larp7, La-related protein 7 in Danio rerio

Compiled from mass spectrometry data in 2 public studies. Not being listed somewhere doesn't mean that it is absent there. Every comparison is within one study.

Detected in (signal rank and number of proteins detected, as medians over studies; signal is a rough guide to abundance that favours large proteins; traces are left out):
PAC2 cells — rank 3500 of 6400 (1 study)
embryo — rank 5100 of 7700 (1 study)

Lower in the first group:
zebrafish PAC2 embryonic cell line cultured cells | day 28 (late stationary phase) vs day 4 (early exponential phase) | 1.7× (n=3)